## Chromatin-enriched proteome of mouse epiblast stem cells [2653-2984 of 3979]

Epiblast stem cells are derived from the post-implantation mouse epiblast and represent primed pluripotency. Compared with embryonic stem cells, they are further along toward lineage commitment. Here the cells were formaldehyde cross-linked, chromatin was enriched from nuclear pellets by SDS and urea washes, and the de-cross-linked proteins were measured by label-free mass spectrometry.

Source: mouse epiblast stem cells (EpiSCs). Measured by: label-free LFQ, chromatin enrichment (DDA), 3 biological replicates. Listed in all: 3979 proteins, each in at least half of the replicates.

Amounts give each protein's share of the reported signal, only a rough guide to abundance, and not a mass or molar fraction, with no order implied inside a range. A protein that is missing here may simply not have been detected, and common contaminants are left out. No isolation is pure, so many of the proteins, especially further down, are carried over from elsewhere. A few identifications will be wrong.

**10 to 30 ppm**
Symbol,Protein id,Name
A430005L14Rik,Q80WR5,UPF0688 protein C1orf174 homolog
Aak1,Q3UHJ0,AP2-associated protein kinase 1
Aamp,Q3TJ22,Angio-associated migratory cell protein
Aarsd1,Q3THG9,Alanyl-tRNA editing protein Aarsd1
Abi1,Q8CBW3,Abl interactor 1
Abitram,Q80ZQ9,Protein Abitram
Acbd3,Q8BMP6,Golgi resident protein GCP60
Adat2,Q6P6J0,tRNA-specific adenosine deaminase 2
Adi1,Q99JT9,Acireductone dioxygenase
Adrm1,Q9JKV1,Proteasomal ubiquitin receptor ADRM1
Ahnak2,E9PYB0,
Akr7a2,Q8CG76,Aflatoxin B1 aldehyde reductase member 2
Ankrd10,Q99LW0,Ankyrin repeat domain-containing protein 10
Ankrd17,Q99NH0,Ankyrin repeat domain-containing protein 17
Appl1,Q8K3H0,DCC-interacting protein 13-alpha
Arhgef16,Q3U5C8,Rho guanine nucleotide exchange factor 16
Arhgef7,Q9ES28,Rho guanine nucleotide exchange factor 7
Armc10,Q9D0L7,Armadillo repeat-containing protein 10
Arpp19,P56212,cAMP-regulated phosphoprotein 19
Ascc3,E9PZJ8,Activating signal cointegrator 1 complex subunit 3
Asph,Q8BSY0,Aspartyl/asparaginyl beta-hydroxylase
Atl2,Q6PA06,Atlastin-2
Atp5pb,Q9CQQ7,"ATP synthase peripheral stalk subunit b, mitochondrial"
Atp5pd,Q9DCX2,"ATP synthase peripheral stalk subunit d, mitochondrial"
Atp6v1c1,Q9Z1G3,V-type proton ATPase subunit C 1
Atp6v1g1,Q9CR51,V-type proton ATPase subunit G 1
Atxn1l,P0C7T6,Ataxin-1-like
Babam2,Q8K3W0,BRISC and BRCA1-A complex member 2
Bag4,Q8CI61,BAG family molecular chaperone regulator 4
Bcap31,Q61335,B-cell receptor-associated protein 31
Bmp1,P98063,Bone morphogenetic protein 1
Brms1,Q99N20,Breast cancer metastasis-suppressor 1 homolog
C1d,O35473,Nuclear nucleic acid-binding protein C1D
Cab39,Q06138,Calcium-binding protein 39
Cabin1,G3X8Q1,Calcineurin-binding protein cabin-1
Calu,O35887,Calumenin
Capn1,O35350,Calpain-1 catalytic subunit
Carhsp1,Q9CR86,Calcium-regulated heat stable protein 1
Cbfa2t2,O70374,Protein CBFA2T2
Cbx2,P30658,Chromobox protein homolog 2
Ccdc117,Q6PB51,Coiled-coil domain-containing protein 117
Ccdc47,Q9D024,PAT complex subunit CCDC47
Ccdc88a,Q5SNZ0,Girdin
Ccdc88c,Q6VGS5,Protein Daple
Ccna2,P51943,Cyclin-A2
Ccnl1,Q52KE7,Cyclin-L1
Ccnl2,Q9JJA7,Cyclin-L2
Ccz1,Q8C1Y8,Vacuolar fusion protein CCZ1 homolog
Cdc27,A2A6Q5,Cell division cycle protein 27 homolog
Cdk5rap3,Q99LM2,CDK5 regulatory subunit-associated protein 3
Cenph,Q9QYM8,Centromere protein H
Cenpq,Q9CPQ5,Centromere protein Q
Cenpt,Q3TJM4,Centromere protein T
Cep120,Q7TSG1,Centrosomal protein of 120 kDa
Cep170,Q6A065,Centrosomal protein of 170 kDa
Cetn3,O35648,Centrin-3
Cgnl1,Q6AW69,Cingulin-like protein 1
Chchd2,Q9D1L0,Coiled-coil-helix-coiled-coil-helix domain-containing protein 2
Chmp1b1/Chmp1b2,Q99LU0,Charged multivesicular body protein 1B1
Cic,Q924A2,Protein capicua homolog
Cir1,Q9DA19,Corepressor interacting with RBPJ 1
Clasrp,Q8CFC7,CLK4-associating serine/arginine rich protein
Clk1,P22518,Dual specificity protein kinase CLK1
Cnot10,Q8BH15,CCR4-NOT transcription complex subunit 10
Cnot11,Q9CWN7,CCR4-NOT transcription complex subunit 11
Cnot9,Q9JKY0,CCR4-NOT transcription complex subunit 9
Cog2,Q921L5,Conserved oligomeric Golgi complex subunit 2
Cryab,P23927,Alpha-crystallin B chain
Csk,P41241,Tyrosine-protein kinase CSK
Ctu2,Q3U308,Cytoplasmic tRNA 2-thiolation protein 2
Cxadr,P97792,Coxsackievirus and adenovirus receptor homolog
Czib,Q8BHG2,CXXC motif containing zinc binding protein
Dapk3,O54784,Death-associated protein kinase 3
Ddx31,Q6NZQ2,ATP-dependent DNA helicase DDX31
Ddx55,Q6ZPL9,ATP-dependent RNA helicase DDX55
Def6,Q8C2K1,Differentially expressed in FDCP 6
Dhcr24,Q8VCH6,Delta(24)-sterol reductase
Dhx34,Q9DBV3,Probable ATP-dependent RNA helicase DHX34
Dhx40,Q6PE54,Probable ATP-dependent RNA helicase DHX40
Dlgap4,B1AZP2,Disks large-associated protein 4
Dmtn,Q9WV69,Dematin
Dnttip1,Q99LB0,Deoxynucleotidyltransferase terminal-interacting protein 1
Dock1,Q8BUR4,Dedicator of cytokinesis protein 1
Dohh,Q99LN9,Deoxyhypusine hydroxylase
Dpysl3,Q62188,Dihydropyrimidinase-related protein 3
Dtx2,Q8R3P2,Probable E3 ubiquitin-protein ligase DTX2
Dus1l,Q8C2P3,tRNA-dihydrouridine(16/17) synthase [NAD(P)(+)]-like
Dusp9,Q7TNL7,Dual specificity protein phosphatase
Dvl2,Q60838,Segment polarity protein dishevelled homolog DVL-2
Eef1e1,Q9D1M4,Eukaryotic translation elongation factor 1 epsilon-1
Eif2b1,Q99LC8,Translation initiation factor eIF2B subunit alpha
Eif2d,Q61211,Eukaryotic translation initiation factor 2D
Eif4g3,Q80XI3,Eukaryotic translation initiation factor 4 gamma 3
Eny2,Q9JIX0,Transcription and mRNA export factor ENY2
Epb41l1,Q9Z2H5,Band 4.1-like protein 1
Ercc6,F8VPZ5,DNA excision repair protein ERCC-6
Ercc6l,Q8BHK9,DNA excision repair protein ERCC-6-like
Ermp1,Q3UVK0,Endoplasmic reticulum metallopeptidase 1
Exoc3,Q6KAR6,Exocyst complex component 3
Exosc4,Q921I9,Exosome complex component RRP41
Faf2,Q3TDN2,FAS-associated factor 2
Fam111a,Q9D2L9,Serine protease FAM111A
Fam76a,Q922G2,Protein FAM76A
Fat1,F2Z4A3,FAT atypical cadherin 1
Fbxw8,Q8BIA4,F-box/WD repeat-containing protein 8
Fh,P97807,"Fumarate hydratase, mitochondrial"
Foxk1,P42128,Forkhead box protein K1
Foxp4,Q9DBY0,Forkhead box protein P4
Fra10ac1,Q8BP78,Protein FRA10AC1 homolog
Gabpb1,Q00420,GA-binding protein subunit beta-1
Gdi1,P50396,Rab GDP dissociation inhibitor alpha
Gfm1,Q8K0D5,"Elongation factor G, mitochondrial"
Gfpt1,P47856,Glutamine--fructose-6-phosphate aminotransferase [isomerizing] 1
Gins1,Q9CZ15,DNA replication complex GINS protein PSF1
Gja1,P23242,Gap junction alpha-1 protein
Glmn,Q8BZM1,Glomulin
Glul,P15105,Glutamine synthetase
Gm14305,A2BE23,"Novel KRAB box and zinc finger, C2H2 type domain containing protein"
Gnai3,Q9DC51,Guanine nucleotide-binding protein G(i) subunit alpha-3
Gorasp2,Q99JX3,Golgi reassembly-stacking protein 2
Gse1,Q3U3C9,Genetic suppressor element 1
Gsta4,P24472,Glutathione S-transferase A4
Gtf2h1,Q9DBA9,General transcription factor IIH subunit 1
Hadha,Q8BMS1,"Trifunctional enzyme subunit alpha, mitochondrial"
Hip1r,Q9JKY5,Huntingtin-interacting protein 1-related protein
Hook2,Q7TMK6,Protein Hook homolog 2
Hpcal1,P62748,Hippocalcin-like protein 1
Hsd17b11,Q9EQ06,Estradiol 17-beta-dehydrogenase 11
Ing3,Q8VEK6,Inhibitor of growth protein 3
Iqcb1,Q8BP00,IQ calmodulin-binding motif-containing protein 1
Itga5,P11688,Integrin alpha-5
Itsn2,Q9Z0R6,Intersectin-2
Jmjd6,Q9ERI5,Bifunctional arginine demethylase and lysyl-hydroxylase JMJD6
Kat14,Q8CID0,Cysteine-rich protein 2-binding protein
Katna1,Q9WV86,Katanin p60 ATPase-containing subunit A1
Katnb1,Q8BG40,Katanin p80 WD40 repeat-containing subunit B1
Kdm4b,Q91VY5,Lysine-specific demethylase 4B
Kif18a,Q91WD7,Kinesin-like protein KIF18A
Knl1,Q66JQ7,Outer kinetochore KNL1 complex subunit KNL1
Lin28b,Q45KJ6,Protein lin-28 homolog B
Lin7c/Lin7a,O88952,Protein lin-7 homolog C
Lman2,Q9DBH5,Vesicular integral-membrane protein VIP36
Lrba,Q9ESE1,Lipopolysaccharide-responsive and beige-like anchor protein
Lrp1,Q91ZX7,Prolow-density lipoprotein receptor-related protein 1
Lsg1,Q3UM18,Large subunit GTPase 1 homolog
Lsm14a,Q8K2F8,Protein LSM14 homolog A
Lsm6,P62313,U6 snRNA-associated Sm-like protein LSm6
Maea,Q4VC33,E3 ubiquitin-protein transferase MAEA
Map2k4,P47809,Dual specificity mitogen-activated protein kinase kinase 4
Map7d1,A2AJI0,MAP7 domain-containing protein 1
Mapkapk3,Q3UMW7,MAP kinase-activated protein kinase 3
Marf1,Q8BJ34,Meiosis regulator and mRNA stability factor 1
Mau2,Q9D2X5,MAU2 chromatid cohesion factor homolog
Max,P28574,Protein max
Mbip,Q99LQ1,MAP3K12-binding inhibitory protein 1
Mbtd1,Q6P5G3,MBT domain-containing protein 1
Meaf6,Q2VPQ9,Chromatin modification-related protein MEAF6
Med26,Q7TN02,Mediator of RNA polymerase II transcription subunit 26
Med4,Q9CQA5,Mediator of RNA polymerase II transcription subunit 4
Mef2d,Q63943,Myocyte-specific enhancer factor 2D
Mllt1,Q9ERL0,Btk-PH-domain binding protein
Mon2,Q80TL7,Protein MON2 homolog
Mpg,Q04841,DNA-3-methyladenine glycosylase
Mri1,Q9CQT1,Methylthioribose-1-phosphate isomerase
Msi2,Q920Q6,RNA-binding protein Musashi homolog 2
Msl1,Q6PDM1,Male-specific lethal 1 homolog
Mtbp,Q8BJS8,Mdm2-binding protein
Mtmr9,Q9Z2D0,Myotubularin-related protein 9
Ncln,Q8VCM8,BOS complex subunit NCLN
Necap1,Q9CR95,Adaptin ear-binding coat-associated protein 1
Nedd4l,Q8CFI0,E3 ubiquitin-protein ligase NEDD4-like
Nfkb2,Q9WTK5,Nuclear factor NF-kappa-B p100 subunit
Nr0b1,Q61066,Nuclear receptor subfamily 0 group B member 1
Nrf1,Q9WU00,Nuclear respiratory factor 1
Nsmce1,Q9D720,Non-structural maintenance of chromosomes element 1 homolog
Nsmce4a,G3XA30,Non-structural maintenance of chromosomes element 4
Nt5dc1,Q8C5P5,5'-nucleotidase domain-containing protein 1
Ntmt1,Q8R2U4,N-terminal Xaa-Pro-Lys N-methyltransferase 1
Nufip2,Q5F2E7,FMR1-interacting protein NUFIP2
Odf2,A3KGV1,Outer dense fiber protein 2
Otud6b,Q8K2H2,Deubiquitinase OTUD6B
Pals1,Q9JLB2,Protein PALS1
Papolg,Q6PCL9,Poly(A) polymerase gamma
Parp9,Q8CAS9,Protein mono-ADP-ribosyltransferase PARP9
Pbk,Q9JJ78,Lymphokine-activated killer T-cell-originated protein kinase
Pcif1,P59114,mRNA (2'-O-methyladenosine-N(6)-)-methyltransferase
Pfdn5,Q9WU28,Prefoldin subunit 5
Pgm1,Q9D0F9,Phosphoglucomutase-1
Phf12,Q5SPL2,PHD finger protein 12
Pik3c3,Q6PF93,Phosphatidylinositol 3-kinase catalytic subunit type 3
Pimreg,Q8BFY7,Protein PIMREG
Plekha1,Q8BUL6,Pleckstrin homology domain-containing family A member 1
Plekhf1,Q3TB82,Pleckstrin homology domain-containing family F member 1
Plekhg2,Q6KAU7,Pleckstrin homology domain-containing family G member 2
Pmm2,Q9Z2M7,Phosphomannomutase 2
Pole3,Q9JKP7,DNA polymerase epsilon subunit 3
Polr3a,B2RXC6,DNA-directed RNA polymerase
Polr3e,Q9CZT4,DNA-directed RNA polymerase III subunit RPC5
Pot1,Q91WC1,Protection of telomeres protein 1
Ppp1r12c,Q3UMT1,Protein phosphatase 1 regulatory subunit 12C
Ppp1r2,Q9DCL8,Protein phosphatase inhibitor 2
Ppp4r3b,Q922R5,Serine/threonine-protein phosphatase 4 regulatory subunit 3B
Ppp5c,Q60676,Serine/threonine-protein phosphatase 5
Preb,Q9WUQ2,Guanine nucleotide-exchange factor SEC12
Prkaa1,Q5EG47,5'-AMP-activated protein kinase catalytic subunit alpha-1
Prkra,Q9WTX2,Interferon-inducible double-stranded RNA-dependent protein kinase activator A
Prmt6,Q6NZB1,Protein arginine N-methyltransferase 6
Prpsap1,Q9D0M1,Phosphoribosyl pyrophosphate synthase-associated protein 1
Prrc2a,Q7TSC1,Protein PRRC2A
Psma3,O70435,Proteasome subunit alpha type-3
Psmb10,O35955,Proteasome subunit beta type-10
Ptk2,P34152,Focal adhesion kinase 1
Ptpn13,Q64512,Tyrosine-protein phosphatase non-receptor type 13
Q80X32,Q80X32,UPF0461 protein C5orf24 homolog
Q91Z58,Q91Z58,Uncharacterized protein C6orf132 homolog
Rab14,Q91V41,Ras-related protein Rab-14
Rab3gap1,Q80UJ7,Rab3 GTPase-activating protein catalytic subunit
Rab8a,P55258,Ras-related protein Rab-8A
Rad51ap1,Q8C551,RAD51-associated protein 1
Rad54l,P70270,DNA repair and recombination protein RAD54-like
Radil,Q69Z89,Ras-associating and dilute domain-containing protein
Ramac,Q9CQY2,RNA guanine-N7 methyltransferase activating subunit
Rbm38/Rbm24,Q62176,RNA-binding protein 38
Rbms1,Q91W59,"RNA-binding motif, single-stranded-interacting protein 1"
Recql,Q9Z129,ATP-dependent DNA helicase Q1
Ripor1,Q68FE6,Rho family-interacting cell polarization regulator 1
rp9,P97762,Retinitis pigmentosa 9 protein homolog
Rplp2,P99027,Large ribosomal subunit protein P2
Rpp30,O88796,Ribonuclease P protein subunit p30
Rps21,Q9CQR2,Small ribosomal subunit protein eS21
Rptor,Q8K4Q0,Regulatory-associated protein of mTOR
Rrn3,B2RS91,RNA polymerase I-specific transcription initiation factor RRN3
Rsbn1,Q80T69,Lysine-specific demethylase 9
S100a6,P14069,Protein S100-A6
Samm50,Q8BGH2,Sorting and assembly machinery component 50 homolog
Scaf4,Q7TSH6,SR-related and CTD-associated factor 4
Scyl2,Q8CFE4,SCY1-like protein 2
Sec62,Q8BU14,Translocation protein SEC62
Senp6,Q6P7W0,Sentrin-specific protease 6
Septin6,Q9R1T4,Septin-6
Setd6,Q9CWY3,N-lysine methyltransferase SETD6
Sf3b4,Q8QZY9,Splicing factor 3B subunit 4
Sf3b5,Q923D4,Splicing factor 3B subunit 5
Sfmbt2,Q5DTW2,Scm-like with four MBT domains protein 2
Shcbp1,Q9Z179,SHC SH2 domain-binding protein 1
Shprh,Q7TPQ3,E3 ubiquitin-protein ligase SHPRH
Skic2,Q6NZR5,Superkiller complex protein 2
Slc12a4,Q9JIS8,Solute carrier family 12 member 4
Slc25a13,Q9QXX4,"Electrogenic aspartate/glutamate antiporter SLC25A13, mitochondrial"
Slc25a4,P48962,ADP/ATP translocase 1
Slc2a1,P17809,"Solute carrier family 2, facilitated glucose transporter member 1"
Slc7a5,Q9Z127,Large neutral amino acids transporter small subunit 1
Sms,P97355,Spermine synthase
Sntb2,Q61235,Beta-2-syntrophin
Sorbs3,Q9R1Z8,Vinexin
Sp2,Q9D2H6,Transcription factor Sp2
Spc25,Q3UA16,Kinetochore protein Spc25
Sra1,Q80VJ2,Steroid receptor RNA activator 1
Srcap,E9Q9V7,Snf2-related CREBBP activator protein
Srpk2,O54781,SRSF protein kinase 2
Ssbp1,Q9CYR0,"Single-stranded DNA-binding protein, mitochondrial"
Stau1,Q9Z108,Double-stranded RNA-binding protein Staufen homolog 1
Stk38,Q91VJ4,Serine/threonine-protein kinase 38
Stt3b,Q3TDQ1,Dolichyl-diphosphooligosaccharide--protein glycosyltransferase subunit STT3B
Sulf2,Q8CFG0,Extracellular sulfatase Sulf-2
Suv39h1,O54864,Histone-lysine N-methyltransferase SUV39H1
Swi5,Q8K3D3,DNA repair protein SWI5 homolog
Tada1,Q99LM9,Transcriptional adapter 1
Taf10,Q8K0H5,Transcription initiation factor TFIID subunit 10
Taf1c,Q6PDZ2,TATA box-binding protein-associated factor RNA polymerase I subunit C
Taf2,Q8C176,Transcription initiation factor TFIID subunit 2
Tanc1,Q0VGY8,Protein TANC1
Tarbp1,E9Q368,tRNA (guanosine(18)-2'-O)-methyltransferase TARBP1
Tbca,P48428,Tubulin-specific chaperone A
Tbce,Q8CIV8,Tubulin-specific chaperone E
Tbk1,Q9WUN2,Serine/threonine-protein kinase TBK1
Tbl1xr1,Q8BHJ5,F-box-like/WD repeat-containing protein TBL1XR1
Tcf25,Q8R3L2,Ribosome quality control complex subunit TCF25
Tes,P47226,Testin
Tfdp1,Q08639,Transcription factor Dp-1
Tinf2,Q9QXG9,TERF1-interacting nuclear factor 2
Tjp3,Q9QXY1,Tight junction protein ZO-3
Tle4,Q62441,Transducin-like enhancer protein 4
Topors,Q80Z37,E3 ubiquitin-protein ligase Topors
Tpd52l2,Q9CYZ2,Tumor protein D54
Tpp2,Q64514,Tripeptidyl-peptidase 2
Traf4,Q61382,TNF receptor-associated factor 4
Trim56,Q80VI1,E3 ubiquitin-protein ligase TRIM56
Trmt10a,Q8C1Z8,tRNA methyltransferase 10 homolog A
Trmt6,Q8CE96,tRNA (adenine(58)-N(1))-methyltransferase non-catalytic subunit TRM6
Ttc4,Q8R3H9,Tetratricopeptide repeat protein 4
Tubgcp3,P58854,Gamma-tubulin complex component 3
Tut1,Q8R3F9,Speckle targeted PIP5K1A-regulated poly(A) polymerase
Twf1,Q91YR1,Twinfilin-1
Txndc9,Q9CQ79,Thioredoxin domain-containing protein 9
Ube3c,Q80U95,Ubiquitin-protein ligase E3C
Uck2,Q99PM9,Uridine-cytidine kinase 2
Ufl1,Q8CCJ3,E3 UFM1-protein ligase 1
Uimc1,Q5U5Q9,BRCA1-A complex subunit RAP80
Uqcrc1,Q9CZ13,"Cytochrome b-c1 complex subunit 1, mitochondrial"
Uqcrc2,Q9DB77,"Cytochrome b-c1 complex subunit 2, mitochondrial"
Usp37,Q8C0R0,Ubiquitin carboxyl-terminal hydrolase 37
Usp38,Q8BW70,Ubiquitin carboxyl-terminal hydrolase 38
Vat1,Q62465,Synaptic vesicle membrane protein VAT-1 homolog
Vezf1,Q5SXC4,Vascular endothelial zinc finger 1
Vps26a,P40336,Vacuolar protein sorting-associated protein 26A
Vps53,Q8CCB4,Vacuolar protein sorting-associated protein 53 homolog
Vps72,Q62481,Vacuolar protein sorting-associated protein 72 homolog
Vrk3,Q8K3G5,Serine/threonine-protein kinase VRK3
Washc2,Q6PGL7,WASH complex subunit 2
Washc5,Q8C2E7,WASH complex subunit 5
Wdr4,Q9EP82,tRNA (guanine-N(7)-)-methyltransferase non-catalytic subunit WDR4
Wdr89,Q9D0R9,WD repeat-containing protein 89
Ybx3,Q9JKB3,Y-box-binding protein 3
Zbtb10,E9Q8X5,Zinc finger and BTB domain containing 10
Zbtb11,G5E8B9,Zinc finger and BTB domain-containing protein 11
Zbtb21,E9Q3R9,Zinc finger and BTB domain containing 21
Zc3hav1l,Q8BFR1,Zinc finger CCCH-type antiviral protein 1-like
Zfp37,P17141,Zinc finger protein 37
Zfp871,Q80XN4,Zinc finger protein 871
Zfx,P17012,Zinc finger X-chromosomal protein
Zic2,Q62520,Zinc finger protein ZIC 2
Zmiz1,Q6P1E1,Zinc finger MIZ domain-containing protein 1
Zmiz2,Q8CIE2,Zinc finger MIZ domain-containing protein 2
Zmynd11,Q8R5C8,Zinc finger MYND domain-containing protein 11
Znf148,Q61624,Zinc finger protein 148
Znf22,Q9ERU3,Zinc finger protein 22
Znf24,Q91VN1,Zinc finger protein 24
Znf346,Q9R0B7,Zinc finger protein 346
Znf428,Q8C1M2,Zinc finger protein 428
Zng1,Q8VEH6,Zinc-regulated GTPase metalloprotein activator 1
Zzz3,Q6KAQ7,ZZ-type zinc finger-containing protein 3